# FMO1 – Flavin-containing monooxygenase 1 in Homo sapiens

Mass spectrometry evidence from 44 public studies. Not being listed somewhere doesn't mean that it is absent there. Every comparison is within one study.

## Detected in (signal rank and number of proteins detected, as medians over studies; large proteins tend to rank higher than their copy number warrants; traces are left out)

  intestine | #220 of 2600 (1 study)
  kidney tubules | #440 of 5000 (1 study)
  kidney tubulointerstitium | #520 of 6800 (1 study)
  kidney cortex | #520 of 4600 (2 studies, 440 to 610)
  kidney | #420 of 2700 (10 studies, middle half 290 to 640)
  choroid plexus organoids | #1200 of 6300 (1 study)
  iris | #1000 of 2800 (1 study)
  tubulointerstitium | #710 of 1300 (1 study)
  hepatic progenitor cells | #1400 of 3400 (1 study)
  pancreatic duct-like organoids | #1700 of 4200 (1 study)
  meningioma | #1300 of 2100 (1 study)
  hepatocyte-like cells | #1700 of 3300 (1 study)
  nasal mucosa | #2100 of 4000 (1 study)
  skin | #1900 of 3000 (1 study)
  stem cell-derived cardiomyocyte aggregates | #2200 of 4000 (1 study)
  breast | #3100 of 7300 (1 study)
  olfactory mucosa | #2200 of 3300 (1 study)
  Huh7 cells (Homo sapiens with Severe acute respiratory syndrome coronavirus 2) | #2500 of 4200 (1 study)
  induced hepatocytes | #3100 of 5900 (1 study)
  jejunal mucosa | #3400 of 6400 (1 study)
  pancreatic stroma | #3300 of 5300 (1 study)
  synovial fibroblasts | #3600 of 6000 (1 study)
  adrenal gland | #3700 of 6300 (1 study)
  jejunal enterocytes | #3700 of 6200 (1 study)
  liver | #3900 of 6300 (2 studies, 3100 to 4600)
  exocrine pancreas | #4000 of 6700 (1 study)
  pancreatic tumor | #4300 of 7600 (1 study)
  cerebral organoids | #4100 of 6100 (1 study)
  glioblastoma cells | #4600 of 7200 (1 study)
  Merkel cell carcinoma xenograft tumor (Homo sapiens with Mus musculus) | #6500 of 11000 (1 study)

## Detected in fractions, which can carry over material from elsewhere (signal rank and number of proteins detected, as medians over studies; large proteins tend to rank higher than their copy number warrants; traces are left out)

  kidney tubulointerstitium, cellular fraction | #220 of 2000 (1 study)
  glomerulus, cellular fraction | #280 of 2300 (1 study)

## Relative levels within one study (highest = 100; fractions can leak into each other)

  HuH-6 cells 100, Hep3B cells 31, HuH-1 cells 31, PLC/PRF/5 cells 14
  Huh-6 cells 100, Hep3B cells 31, HuH-1 cells 31, PLC/PRF/5 cells 14

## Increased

  doxycycline-induced EWSR1-FLI1 knockdown vs untreated [human EW-7 Ewing sarcoma cells with doxycycline-inducible EWSR1-FLI1 shRNA]: 1.8× (n=3)
  induced hepatocytes vs iPSCs, both control [induced hepatocytes differentiated from human iPSCs in culture vs human induced pluripotent stem cells]: quantified only in iHep control (n=5)
  Crohn's disease vs healthy control [intestinal biopsies (ileum or colon) from newly diagnosed, treatment-naive patients and healthy controls]: 1.8× (n=67)
  day 11 of differentiation vs day 0 iPSCs [human Ff-I01 iPSCs differentiated into hepatocyte-like cells in 2D culture]: 6.9× (n=3)
  day 13 of differentiation vs day 0 iPSCs [human Ff-I01 iPSCs differentiated into hepatocyte-like cells in 2D culture]: 34× (n=3)
  day 17 of differentiation vs day 0 iPSCs [human Ff-I01 iPSCs differentiated into hepatocyte-like cells in 2D culture]: 59× (n=2)
  day 21 of differentiation vs day 0 iPSCs [human Ff-I01 iPSCs differentiated into hepatocyte-like cells in 2D culture]: 56× (n=3)
  day 18 vs day 14 of differentiation [iPSC-derived human kidney organoids, cellular fraction]: quantified only in day 18 (n=3)

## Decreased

  triple-negative breast tumor vs matched adjacent non-tumor tissue [surgically resected breast tissue from patients with triple-negative breast cancer]: 3.2× (n=9)
  PNPLA3-I148M vs wild-type PNPLA3 [human Hep3B hepatoma cells with endogenous PNPLA3 (HiBiT-tagged)]: 2.3× (n=8)
  PNPLA3-I148M vs wild-type PNPLA3, both treated with oleic acid for 16 h [human Hep3B hepatoma cells with endogenous PNPLA3 (HiBiT-tagged)]: 1.6× (n=8)
  HNF4A DNA-binding domain deletion vs wild type, at day 9 [hepatic progenitor cells (day 9 of differentiation) derived from human embryonic stem cells]: 4.1× (n=4)
  HNF4A DNA-binding domain deletion vs wild type, at day 16 [immature hepatocytes (day 16 of differentiation) derived from human embryonic stem cells]: quantified only in Day 16 WT (n=4)